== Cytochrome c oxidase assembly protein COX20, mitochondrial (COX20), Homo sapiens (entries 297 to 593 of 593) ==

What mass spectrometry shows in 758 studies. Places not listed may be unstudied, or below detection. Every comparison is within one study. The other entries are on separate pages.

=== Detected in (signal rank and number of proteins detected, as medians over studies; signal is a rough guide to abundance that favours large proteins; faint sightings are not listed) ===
- Flp-In T-REx 293 cells [rank 3400 of 8300 (1 study)]
- HFF-1 cells [rank 2800 of 5400 (3 studies, 1600 to 4700)]
- SCC-25 cells [rank 2200 of 3300 (1 study)]
- H226 cells [rank 2100 of 3100 (1 study)]
- MD55A3 cells [rank 3300 of 7700 (1 study)]
- substantia nigra [rank 2700 of 5000 (2 studies, 2200 to 3200)]
- lung microvascular endothelial cells [rank 2600 of 4600 (1 study)]
- colon [rank 2500 of 4400 (3 studies, 2400 to 3000)]
- bladder cancer cell lines [rank 2700 of 4900 (1 study)]
- OVSAHO cells [rank 2700 of 5000 (1 study)]
- brain endothelial cells [rank 3500 of 8500 (1 study)]
- bone marrow stromal stem cells [rank 2300 of 3700 (1 study)]
- Caki-1 cells [rank 2200 of 3400 (1 study)]
- NB4 cells [rank 2700 of 4900 (2 studies, 1900 to 3500)]
- HFF-1 cells (Homo sapiens with Human betaherpesvirus 5) [rank 2800 of 5100 (1 study)]
- bone marrow mesenchymal stromal cells [rank 2700 of 4800 (2 studies, 2600 to 2800)]
- KURAMOCHI cells [rank 2800 of 5100 (1 study)]
- Huh7 cells (Homo sapiens with MERS coronavirus) [rank 3200 of 6900 (1 study)]
- pancreatic duct-like organoids [rank 2500 of 4200 (1 study)]
- lung endothelial cells [rank 3600 of 8500 (1 study)]
- dermal fibroblasts [rank 3000 of 5800 (6 studies, 2300 to 3800)]
- high-grade glioma [rank 2700 of 4600 (1 study)]
- JHOC-5 cells [rank 3300 of 6900 (2 studies, 3000 to 3500)]
- OECM-1 cells [rank 3200 of 6700 (1 study)]
- bone marrow mesenchymal stem cells [rank 2500 of 4000 (1 study)]
- HPNE cells [rank 2800 of 4900 (1 study)]
- Hep3B2.1-7 cells [rank 3200 of 6600 (1 study)]
- activated CD4+ T cells [rank 2300 of 3400 (1 study)]
- cultured adipocytes [rank 3100 of 6000 (1 study)]
- SK-N-SH cells (Homo sapiens with Severe acute respiratory syndrome coronavirus 2) [rank 2700 of 4600 (1 study)]
- mesenchymal stem cells [rank 2300 of 3300 (3 studies, 880 to 4100)]
- LPS141 cells [rank 3300 of 6600 (1 study)]
- ACHN cells [rank 2400 of 3400 (1 study)]
- CuFi-5 cells [rank 2400 of 3700 (1 study)]
- temporal artery [rank 2600 of 4200 (1 study)]
- A549 cells (Homo sapiens with Severe acute respiratory syndrome coronavirus 2) [rank 2600 of 4100 (2 studies, 2200 to 2900)]
- MelJuSo cells [rank 2900 of 5000 (2 studies, 1900 to 3800)]
- HK-2 cells (Homo sapiens with Severe acute respiratory syndrome coronavirus 2) [rank 2700 of 4300 (1 study)]
- liver endothelial cells [rank 3700 of 8400 (1 study)]
- DAOY cells [rank 3200 of 5900 (2 studies, 2000 to 4300)]
- blood outgrowth endothelial cells [rank 3800 of 8300 (1 study)]
- urothelial tumor cells [rank 2500 of 3700 (1 study)]
- UT-7 cells [rank 3200 of 5900 (1 study)]
- Calu-3 cells (Homo sapiens with Severe acute respiratory syndrome coronavirus 2) [rank 3600 of 7400 (3 studies, 2700 to 4500)]
- carotid atherosclerotic plaque [rank 2800 of 4400 (1 study)]
- SET-2 cells [rank 3200 of 5900 (1 study)]
- aortic endothelial cells [rank 3900 of 8600 (1 study)]
- umbilical vein endothelial cells [rank 3200 of 5900 (3 studies, 1000 to 4000)]
- premotor cortex [rank 2500 of 3700 (1 study)]
- A549-hACE2 cells (Homo sapiens with Severe acute respiratory syndrome coronavirus 2) [rank 3400 of 6700 (1 study)]
- Huh7 cells (Homo sapiens with SARS coronavirus) [rank 3300 of 6500 (1 study)]
- A549-hACE2 cells [rank 3400 of 6700 (1 study)]
- SK-N-BE(2) cells (Homo sapiens with Human alphaherpesvirus 3) [rank 3100 of 5600 (1 study)]
- coronary artery smooth muscle cells [rank 2600 of 3800 (1 study)]
- pancreatic stellate cells [rank 2700 of 4200 (1 study)]
- SIG-M5 cells [rank 3200 of 5800 (1 study)]
- endothelial cells [rank 2800 of 4300 (1 study)]
- oral squamous cell carcinoma [rank 2900 of 4600 (1 study)]
- HEK293T cells [rank 3600 of 7200 (13 studies, middle half 2600 to 4200)]
- PLB-985 cells [rank 3300 of 5900 (1 study)]
- tumor pericytes [rank 3200 of 5600 (1 study)]
- BJ-5ta cells [rank 3400 of 6400 (1 study)]
- SiHa cells (Homo sapiens with Human papillomavirus type 16) [rank 2700 of 3900 (1 study)]
- memory T cells [rank 3200 of 5500 (1 study)]
- SK-N-BE(2) cells [rank 3200 of 5600 (1 study)]
- anterior lens capsule [rank 3200 of 5500 (1 study)]
- glioblastoma cells [rank 3600 of 7200 (3 studies, 2700 to 4500)]
- lung tumor [rank 3600 of 6800 (2 studies, 2600 to 4500)]
- HEL92.1.7 cells [rank 3300 of 5800 (1 study)]
- HEK293 cells [rank 3600 of 7100 (25 studies, middle half 3000 to 4700)]
- MEL202 R625G-DEG cells [rank 3800 of 7900 (1 study)]
- skin [rank 3000 of 5000 (2 studies, 3000 to 3100)]
- LP-1 cells [rank 3900 of 8100 (1 study)]
- UM-UC-3 cells [rank 3100 of 5200 (1 study)]
- SK-OV-3 cells [rank 3000 of 4800 (1 study)]
- HepAD38 cells [rank 2900 of 4400 (1 study)]
- ChiPS4 cells [rank 2700 of 3900 (1 study)]
- OCI-AML3 cells [rank 2900 of 4300 (3 studies, 2000 to 2900)]
- H9 embryonic stem cells [rank 2900 of 4600 (1 study)]
- esophagus [rank 3400 of 5900 (2 studies, 3100 to 3600)]
- 293T cells [rank 3800 of 7600 (1 study)]
- A549 cells (Homo sapiens with Human adenovirus C serotype 5) [rank 3300 of 5600 (1 study)]
- peripheral blood leukocytes [rank 2800 of 4100 (1 study)]
- astrocytes (Homo sapiens with Severe acute respiratory syndrome coronavirus 2) [rank 3300 of 5600 (1 study)]
- U-937 cells [rank 3300 of 5800 (3 studies, 3000 to 4200)]
- cerebral cortex [rank 3300 of 5600 (3 studies, 2800 to 4100)]
- medulloblastoma [rank 3700 of 7200 (1 study)]
- articular chondrocytes [rank 3700 of 7200 (1 study)]
- EOL-1 cells [rank 3400 of 5900 (1 study)]
- 293T cells (Homo sapiens with Severe acute respiratory syndrome coronavirus 2) [rank 3800 of 7600 (1 study)]
- SaOS-2 cells [rank 3700 of 7000 (1 study)]
- astrocytes (Homo sapiens with Human immunodeficiency virus 1 with Severe acute respiratory syndrome coronavirus 2) [rank 3300 of 5600 (1 study)]
- THP-1 cells (Homo sapiens with Semliki Forest virus) [rank 3100 of 4900 (1 study)]
- OCI-AML2 cells [rank 3500 of 6100 (1 study)]
- Ishikawa cells [rank 3300 of 5400 (2 studies, 2600 to 4000)]
- A549 cells (Homo sapiens with Simian adenovirus Y25 with Severe acute respiratory syndrome coronavirus 2) [rank 3600 of 6400 (1 study)]
- melanoma [rank 3500 of 6100 (2 studies, 2200 to 4800)]
- OCI-AML5 cells [rank 3500 of 5900 (1 study)]
- peripheral blood leukemia cells [rank 3400 of 5600 (3 studies, 3200 to 3800)]
- skin tumor [rank 3700 of 6500 (1 study)]
- hESC-derived organoids [rank 3900 of 7200 (1 study)]
- NCI-H292 cells [rank 3600 of 6000 (1 study)]
- mammary xenograft tumor (Homo sapiens with Mus musculus) [rank 4100 of 8100 (1 study)]
- KYSE-270 cells [rank 4200 of 8300 (1 study)]
- bronchial epithelial cells (Homo sapiens with Severe acute respiratory syndrome coronavirus 2) [rank 3400 of 5400 (1 study)]
- CD4+CCR6+ T cells [rank 3300 of 5000 (1 study)]
- cardiac endothelial cells [rank 4300 of 8400 (1 study)]
- perirhinal cortex [rank 3300 of 4900 (1 study)]
- head and neck squamous cell carcinoma tumor [rank 4500 of 9200 (1 study)]
- NIH:OVCAR-3 cells [rank 3300 of 4900 (1 study)]
- dermal lymphatic endothelial cells [rank 3200 of 4600 (1 study)]
- IGROV1 cells [rank 3400 of 5200 (1 study)]
- bronchoalveolar lavage fluid [rank 3200 of 4600 (1 study)]
- IMR-90 cells [rank 4100 of 7500 (1 study)]
- iPSC-derived myoblasts [rank 3600 of 5700 (1 study)]
- foreskin fibroblasts [rank 3300 of 4900 (2 studies, 1700 to 5000)]
- SW1990 cells [rank 4000 of 7000 (1 study)]
- cervical squamous cell carcinoma cells [rank 3800 of 6300 (1 study)]
- bronchial epithelial cells (Homo sapiens with Severe acute respiratory syndrome-related coronavirus) [rank 3500 of 5400 (1 study)]
- Hs 578T cells [rank 3600 of 5800 (1 study)]
- HMy2.C1R cells [rank 4200 of 7700 (1 study)]
- cerebral organoids [rank 3900 of 6500 (2 studies, 3300 to 4400)]
- A673 cells [rank 3700 of 5900 (2 studies, 3600 to 3800)]
- naive T cells [rank 3500 of 5400 (1 study)]
- cortical organoids [rank 3800 of 6100 (1 study)]
- CD34+ hematopoietic stem/progenitor cells [rank 4000 of 7000 (1 study)]
- bronchial epithelial cells [rank 3600 of 5500 (1 study)]
- peripheral blood AML blasts [rank 3600 of 5500 (1 study)]
- MOLT-4 cells [rank 3800 of 6100 (1 study)]
- hippocampal graft (Homo sapiens with Mus musculus) [rank 4300 of 7600 (1 study)]
- ML-2 cells [rank 3800 of 5800 (1 study)]
- U1 cells (Homo sapiens with Human immunodeficiency virus 1) [rank 4000 of 6400 (1 study)]
- HAP1 cells [rank 4400 of 7800 (4 studies, 2300 to 5300)]
- HT-29 cells [rank 4300 of 7500 (5 studies, 1200 to 4500)]
- EA.hy926 cells [rank 4400 of 7900 (2 studies, 4400 to 4500)]
- Ewing sarcoma cells [rank 4300 of 7300 (1 study)]
- lung [rank 4300 of 7300 (4 studies, 2700 to 6500)]
- SD-1 cells [rank 3800 of 5700 (1 study)]
- SKOV3-IP1 cells [rank 4000 of 6300 (1 study)]
- iPSC-derived cardiac cells [rank 4200 of 6800 (1 study)]
- retinal pigment epithelium [rank 4300 of 7100 (1 study)]
- ARPE-19 cells [rank 4100 of 6600 (2 studies, 2500 to 5700)]
- embryonic stem cells [rank 4300 of 7200 (3 studies, 2300 to 5400)]
- dermal microvascular endothelial cells [rank 4200 of 6700 (2 studies, 4000 to 4300)]
- exocrine pancreas parenchyma [rank 3900 of 5900 (1 study)]
- SNU-C5 cells (Homo sapiens with Escherichia coli) [rank 4900 of 9100 (1 study)]
- SNU-C5 cells [rank 4600 of 8000 (1 study)]
- lentoid bodies [rank 4900 of 8700 (1 study)]
- ME-1 cells [rank 4000 of 5800 (1 study)]
- EGI-1 cells [rank 4000 of 5800 (1 study)]
- pericytes (Homo sapiens with Severe acute respiratory syndrome coronavirus 2) [rank 4200 of 6500 (1 study)]
- pericytes [rank 4200 of 6500 (1 study)]
- KG-1a cells [rank 4100 of 6000 (1 study)]
- RS4;11 cells [rank 4100 of 5800 (1 study)]
- iPSC-derived astrocytes (Homo sapiens with JC polyomavirus) [rank 4800 of 7600 (1 study)]
- MCF7 and T47D cells [rank 4700 of 7400 (1 study)]
- T-REx-293 cells [rank 5200 of 8900 (1 study)]
- A-498 cells [rank 4800 of 7400 (1 study)]
- pericytes (Homo sapiens with Human immunodeficiency virus 1 with Severe acute respiratory syndrome coronavirus 2) [rank 4500 of 6500 (1 study)]
- 1BR3-hTERT cells [rank 4800 of 7400 (1 study)]
- T-ALL cells [rank 4900 of 7500 (1 study)]
- HEK293 Flp-In cells [rank 5200 of 8400 (1 study)]
- breast [rank 4900 of 7300 (1 study)]
- RC-K8 cells [rank 5100 of 7800 (1 study)]
- prefrontal cortex [rank 5500 of 8500 (1 study)]
- embryoid bodies [rank 5800 of 9500 (1 study)]

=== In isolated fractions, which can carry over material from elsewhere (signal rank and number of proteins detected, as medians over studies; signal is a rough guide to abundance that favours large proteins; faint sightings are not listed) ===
- HEK293F cells, sucrose cushion pellet [rank 64 of 2000 (1 study)]
- induced pluripotent stem cells, mitochondria-enriched membranes [rank 98 of 3300 (1 study)]
- MDA-MB-231 cells, membranes [rank 160 of 4300 (1 study)]
- U2OS cells, mitochondria-enriched membranes [rank 180 of 3900 (1 study)]
- HEK293F cells, cytosol [rank 260 of 2900 (1 study)]
- K562 cells, mitochondria insoluble fraction [rank 260 of 2700 (1 study)]
- U2OS cells, mitochondrial membranes [rank 310 of 3600 (1 study)]
- HCT116 cells, mitochondria [rank 220 of 1900 (2 studies, 220 to 240)]
- SK-N-BE(2)-C cells, plasma membrane [rank 380 of 4900 (1 study)]
- SK-N-AS cells, plasma membrane [rank 410 of 4400 (1 study)]
- IMR-5 cells, plasma membrane [rank 470 of 4500 (1 study)]
- P493-6 cells, membranes [rank 370 of 2700 (1 study)]
- HEK293T cells, mitochondria [rank 450 of 2800 (2 studies, 440 to 460)]
- SH-SY5Y cells, plasma membrane [rank 580 of 4600 (1 study)]
- pancreatic cancer cell lines, nucleus [rank 460 of 2800 (1 study)]
- Kelly cells, plasma membrane [rank 540 of 3400 (1 study)]
- umbilical vein endothelial cells, mitochondria [rank 540 of 2900 (1 study)]
- HCT116 cells, nucleus [rank 730 of 4700 (1 study)]
- NBL-S cells, plasma membrane [rank 750 of 4800 (1 study)]
- K562 cells, mitochondria soluble fraction [rank 610 of 2200 (1 study)]
- umbilical vein endothelial cells, mitochondria (Homo sapiens with Acinetobacter baumannii) [rank 660 of 2600 (1 study)]
- glioblastoma cells, mitochondria-associated membranes [rank 1100 of 7500 (1 study)]
- NCI-H358 tumoroids, extracellular matrix extract [rank 700 of 2500 (1 study)]
- HAP1 cells, mitochondria [rank 780 of 2700 (1 study)]
- fibroblasts, mitochondria-enriched membranes [rank 830 of 3100 (1 study)]
- neuroblastoma xenograft, plasma membrane [rank 1000 of 4400 (1 study)]
- NB-EBC1 cells, plasma membrane [rank 1100 of 5000 (1 study)]
- K562 cells, mitochondria [rank 910 of 3100 (1 study)]
- NLF cells, plasma membrane [rank 1100 of 4300 (1 study)]
- iPSC-derived cardiac fibroblast matrix, decellularized extracellular matrix [rank 1400 of 5700 (1 study)]
- foreskin fibroblasts, nucleus [rank 1300 of 4500 (1 study)]
- engineered vascular tissue, soluble extract [rank 1900 of 8100 (1 study)]
- IMR-90 cells, soluble fraction [rank 2000 of 7100 (1 study)]

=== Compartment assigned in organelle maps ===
- mitochondrion [U2OS cells, NCI-H1568 cells, NCI-H1975 cells, NCI-H2009 cells, NCI-H727 cells, MRC-5 cells, HFFF2 cells, fibroblasts, liver, HEK293 cells, SGBS adipocytes, iNeurons]
- mitochondrial membrane [HCC827 cells, MCF7 cells, NCI-H322 cells, U251 cells]

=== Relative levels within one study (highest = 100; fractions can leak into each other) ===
- biliary tract cancer cell lines 100, autonomic ganglia cancer cell lines 53, central nervous system cancer cell lines 51, large intestine cancer cell lines 48, down to haematopoietic and lymphoid cancer cell lines 27
- hepatocytes 100, Kupffer cells 36, hepatic stellate cells 31, liver sinusoidal endothelial cells 20
- Caki-2 cells 100, ECRF24 cells 79, Caki-1 cells 53, ACHN cells 48, down to A-498 cells 35
- SKM-1 cells 100, Kasumi-1 cells 95, OCI-AML3 cells 78, KG-1 cells 73, down to MM6 cells 13
- SK-MEL-1 cells 100, SH-4 cells 62, RPMI-7951 cells 55, SK-MEL-3 cells 42, down to A375 cells 35
- TT cells 100, SU.86.86 cells 70, KYSE-270 cells 37, COR-L24 cells 12
- CAL-33 cells 100, SK-N-AS cells 84, Jurkat cells 56, HEK293T cells 39
- PLC/PRF/5 cells 100, HLE cells 89, HLF cells 87, HuH-6 cells 82, down to SNU-182 cells 31
- K562 cells 100, SK-MEL-2 cells 86, NCI-H2030 cells 86, SK-MEL-147 cells 80, down to Jurkat cells 47
- PANC-1 cells 100, Panc 10.05 cells 95, AsPC-1 cells 85, HPAC cells 73, down to SW1990 cells 38
- PLC/PRF/5 cells 100, HLE cells 89, HLF cells 86, Huh-6 cells 82, down to SNU-182 cells 31
- CaOV3 cells 100, A2780 cells 90, KURAMOCHI cells 73, OVSAHO cells 69, down to ES-2 cells 22
- MOLM-16 cells 100, K562 cells 99, NOMO-1 cells 44
- fractions of MDA-MB-231 cells: motile vesicles 100, blebbisomes 83, large extracellular vesicles 25

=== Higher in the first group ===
- human 22Rv1 prostate cancer cells vs human RWPE-1 benign prostate epithelial cells | 22Rv1 prostate cancer cells vs benign RWPE-1 cells, both in MEM | 2-fold (n=3)
- migrasomes purified from human 786-O renal carcinoma cells | ITM2B knockdown vs control | 1.5-fold (n=3)
- human ASC/TERT1 adipose-derived mesenchymal stem cells carrying an empty vector | osteogenic induction for 14 days vs growth medium (day 0), mock control cells | 2.2-fold (n=3)
- surgically resected breast tissue from patients with triple-negative breast cancer | triple-negative breast tumor vs matched adjacent non-tumor tissue | 2-fold (n=9)
- normal human dermal fibroblasts cultured in vitro | conversion into adipocyte-like cells vs non-converted fibroblasts | 1.9-fold (n=6)
- adipocytes differentiated in culture from stromal vascular fraction cells of human subcutaneous adipose tissue | rosiglitazone vs solvent control | 1.6-fold (n=7)
- laser-microdissected epithelial cells from human fallopian tube lesions and high-grade serous carcinoma | STIL vs FOXJ1-negative epithelium | 2.2-fold (n=8)
- laser-microdissected epithelial cells from human fallopian tube lesions and high-grade serous carcinoma | invasive carcinoma vs FOXJ1-negative epithelium | 2-fold (n=6)
- human HepG2 cells | simvastatin (25 µM, 48 h) vs vehicle control | quantified only in simvastatin (n=3, technical repeats)
- human HL-60 clone 15 cells | sodium butyrate plus IL-5 (5 days) vs undifferentiated | 1.6-fold (n=4)
- human Huh7 hepatoma cells | MERS-CoV infection (24 h) vs mock | 1.4-fold (n=3)
- human Huh7 cells | 10 µM DUBTAC A1 (48 h) vs DMSO | 1.6-fold (n=3)
- human Ff-I01 iPSCs differentiated into hepatocyte-like cells in 2D culture | day 17 of differentiation vs day 0 iPSCs | 2.1-fold (n=2)
- human Ff-I01 iPSCs differentiated into hepatocyte-like cells in 2D culture | day 21 of differentiation vs day 0 iPSCs | 1.5-fold (n=3)
- immune cell-depleted cell pellets (tumor, hepatocyte and stromal cells) from liver tissue of patients with hepatocellular carcinoma | hepatocellular carcinoma tumor vs adjacent non-tumorous liver | 1.8-fold (n=29)
- human PC3 prostate cancer cells vs human RWPE-1 benign prostate epithelial cells | PC3 prostate cancer cells vs benign RWPE-1 cells, both in MEM | 1.5-fold (n=3)
- in vitro differentiated human SGBS adipocytes | 10 µM TBBPA vs DMSO (8 days) | 1.6-fold (n=4)
- human SH-SY5Y neuroblastoma cells | retinoic acid (7 days) vs vehicle | quantified only in RA 7 d (n=3)
- human SH-SY5Y neuroblastoma cells | differentiated vs undifferentiated, wild type | 1.6-fold (n=3)
- human SH-SY5Y neuroblastoma cells | FT671 vs DMSO, undifferentiated | 1.8-fold (n=3)
- human SH-SY5Y neuroblastoma cells | retinoic acid in 10% FBS for 6 days vs undifferentiated | 3.1-fold (n=3)
- human SH-SY5Y neuroblastoma cells | retinoic acid in 3% FBS for 6 days vs undifferentiated | 2.4-fold (n=3)
- human SH-SY5Y neuroblastoma cells | differentiation for 10 days vs undifferentiated, wild type | 1.9-fold (n=3)
- vastus lateralis muscle biopsies of sedentary adults with overweight or obesity | 8 weeks of endurance training (resting biopsy) vs baseline resting | 1.6-fold (n=25)
- patient-derived SU-DIPGXIII diffuse midline glioma cells | FB23-2 (8 µM, 24 h) vs DMSO | 1.7-fold (n=3)
- human THP-1 cells | Semliki Forest virus infection vs mock | 1.6-fold (n=4)
- PMA-differentiated human THP-1 macrophages vs human THP-1 cells | PMA-differentiated M0 macrophages vs undifferentiated THP-1 monocytes | 4.2-fold (n=3)
- human UM-Chor1 chordoma cells expressing Cas9 | TBXT-inhibiting DARPin D4 vs control DARPin E3_5, both with non-targeting sgRNA | 1.6-fold (n=3)
- human UM-Chor1 chordoma cells expressing Cas9 | TBXT-inhibiting DARPin D4 vs control DARPin E3_5, both with IGFBP3 knockout | 1.6-fold (n=3)
- human WPMY-1 prostate stromal cells | miR-141 overexpression vs scrambled control | quantified only in miR-141 overexpression (n=3)

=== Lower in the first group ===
- human 22Rv1 prostate cancer cells | long-term zinc treatment vs untreated | 1.8-fold (n=3)
- embryoid bodies differentiated from human hi12 iPSCs vs human hi12 induced pluripotent stem cells | embryoid bodies vs iPSCs | 1.9-fold (n=3)
- human HCT116 colorectal cancer cells | CSC-enriched spheroids in serum-free 3D culture vs adherent parental cells in serum-containing medium | 2.1-fold (n=3)
- human Huh7 hepatoma cells | SARS-CoV infection (48 h) vs mock | 1.4-fold (n=3)
- H9 human embryonic stem cells differentiating into induced neurons by NGN2 induction | day 1 vs day 0 of neuronal differentiation | 1.4-fold (n=2)
- H9 human embryonic stem cells differentiating into induced neurons by NGN2 induction | day 2 vs day 0 of neuronal differentiation | 1.7-fold (n=2)
- H9 human embryonic stem cells differentiating into induced neurons by NGN2 induction | day 4 vs day 0 of neuronal differentiation | 1.5-fold (n=2)
- H9 human embryonic stem cells differentiating into induced neurons by NGN2 induction | day 6 vs day 0 of neuronal differentiation | 1.3-fold (n=2); this study has 2 more such comparisons
- human induced pluripotent stem cells differentiated into keratinocytes in culture | day 17 of differentiation vs day 0 | 1.7-fold (n=5)
- lysosomes isolated by Lyso-IP from human K562 CRISPRi cells (total lysosomal extract) | MYLIP knockdown vs non-targeting control | 1.3-fold (n=3)
- early-stage non-small cell lung cancer tumours | large cell neuroendocrine carcinoma vs adenocarcinoma | 1.3-fold (n=10)
- human MDA-MB-231 breast cancer cells | palbociclib (7 days) vs DMSO, in serum-containing medium | 1.3-fold (n=2)
- human MDA-MB-231 breast cancer cells vs human MCF-10A breast epithelial cells | MDA-MB-231 triple-negative breast cancer cells vs non-tumorigenic MCF-10A cells | 3.6-fold (n=9)
- mitochondria isolated from human MOLM-13 Cas9-expressing leukemia cells | COX4I1 sgRNA vs control sgRNA | 1.4-fold (n=3)
- primary human myotubes differentiated in culture from skeletal muscle myoblasts in serum-free medium | IGF1 supplementation vs none, day 3 of differentiation | 1.5-fold (n=4)
- human RD embryonal rhabdomyosarcoma cells | STAU1 knockdown vs control | 1.6-fold (n=3)
- human VCaP prostate cancer cells after 2 days in hormone-deprived medium | 1 nM R1881 for 14 h vs DMSO | 1.8-fold (n=3)
- human WI-38 fibroblast cells | aging vs control | 1.8-fold

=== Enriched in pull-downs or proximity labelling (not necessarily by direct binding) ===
- anti-FLAG pull-downs from human cultured cells | TMEM126A-Flag pull-down vs wild-type control, digitonin | quantified only in TMEM126A-Flag Dig (n=3)
- GFP-nanobody pull-downs from human endothelial cells expressing mEGFP-tagged proteins | mEGFP-STXBP5 VAMP-like domain pull-down vs mEGFP alone | quantified only in VLD pull-down (n=3)
- anti-FLAG pull-downs from human HEK293 cells | FLAG-SFXN4 pull-down vs control pull-down | 23-fold (n=3)
- anti-FLAG pull-downs of mitochondria from human HEK293 Flp-In T-REx cells | FLAG-TOM20 pull-down vs control pull-down | 2.1-fold (n=4)
- Af1521 macrodomain pull-downs from human HEK293T cells expressing YFP-PARP14 vs empty control-bead pull-downs from human HEK293T cells expressing YFP-PARP14 | Af1521 beads vs empty beads, with wild-type PARP14 expressed | 2.6-fold (n=5, technical repeats)
- anti-FLAG pull-downs from human HEK293T cells | FLAG-USP19 pull-down vs FLAG-MXRA8 pull-down | 3.2-fold (n=4)
- anti-His pull-downs from human HEK293T Flp-In T-REx cells after DSP cross-linking and digitonin lysis | AFG3L2-His pull-down vs cells without His-tagged bait | 13-fold (n=4)
- anti-His pull-downs from human HEK293T Flp-In T-REx cells after DSP cross-linking and digitonin lysis | AFG3L2 E408Q-His pull-down vs cells without His-tagged bait | 6.9-fold (n=4)
- anti-FLAG pull-downs from human Huh7 cells | ATG7(2) pull-down vs empty vector pull-down | 3.6-fold (n=3)
- anti-FLAG pull-downs from human Huh7 cells | ATG7(2) pull-down vs uninduced control pull-down | 2.6-fold (n=3)
- streptavidin-enriched proteins from human SJSA-1 cells photo-crosslinked with clickable probes | probe 1 vs Navtemadlin alone without probe | 2.4-fold (n=4)
- streptavidin-enriched proteins from human SJSA-1 cells photo-crosslinked with clickable probes | probe 2 vs Navtemadlin alone without probe | 2.3-fold (n=4)
- biotin-azide Neutravidin pull-downs of photo-crosslinked probe-labelled proteins from human SJSA-1 cells | OP-1 probe (10 µM) vs null probe (20 µM) | quantified only in OP-1 probe (n=4)
- biotin-neutravidin enrichments of photo-crosslinked, clicked proteins from human SJSA-1 osteosarcoma cells | probe PP-2 vs parent compound without probe | quantified only in probe (n=4)

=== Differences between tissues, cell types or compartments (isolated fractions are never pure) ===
- Homo sapiens | primary adipocytes vs stromal vascular fraction | 1.9-fold higher (n=7)
- extracellular vesicles isolated by density gradient from postmortem brain tissue of individuals with Alzheimer's disease | density fraction 7 (mitochondria-enriched EVs) vs fraction 4 (endo-lysosomal-enriched EVs) | 3.4-fold higher (n=8)
- Homo sapiens CD4+ T cells | membrane/organelle fraction vs cytosol, resting cells | 3-fold higher (n=3)
- Homo sapiens foreskin fibroblasts | nuclear vs cytoplasmic fraction, mock-infected | 1.7-fold higher (n=3)
- Homo sapiens | HCT116 vs HCT15 cells, both with BSA vehicle | 1.7-fold lower (n=6)
- Homo sapiens HEK293F cells | nuclear fraction vs cytoplasmic fraction | 1.5-fold higher (n=4)
- Homo sapiens | hepatic stellate cells vs hepatocytes | 3.1-fold lower (n=3)
- Homo sapiens | HepG2 cells vs PH5CH hepatocytes | 1.6-fold higher (n=3)
- Homo sapiens | HLE cells vs PH5CH hepatocytes | 2.4-fold higher (n=3)
- Homo sapiens | Huh-7 Lunet hepatoma cells vs HEK293 cells | 2.9-fold higher (n=4)
- Homo sapiens | hiPS cells vs HEK293 cells, both carrying inducible KRAB-dCas9 | 2.6-fold higher (n=3)
- Homo sapiens | liver sinusoidal endothelial cells vs hepatocytes | 5.1-fold lower (n=3)
- extracellular vesicles from human MDA-MB-231 breast cancer cells | MoVes vs small EVs | quantified only in MoVes (n=3)
- human neural stem cells | nucleus vs whole cell input | 1.9-fold lower (n=4)
- Homo sapiens | hSYN1::dTomato+ neurons vs SOX2::EGFP+ progenitors at day 40 | 1.5-fold higher (n=3)
- Homo sapiens | hSYN1::dTomato+ neurons vs SOX2::EGFP+ progenitors at day 60 | 1.4-fold higher (n=3)
- Homo sapiens | stroma vs tumor epithelium | 1.9-fold lower (n=15)
- Homo sapiens | PC3 vs 22RV1 cells, both vehicle controls in full medium | 2.4-fold lower (n=2)
- Homo sapiens | SCC-25 cells vs HSC-6 cells | 1.7-fold lower (n=3)
- Homo sapiens skeletal muscle | type II vs type I fibers, before training | 1.8-fold lower (n=12)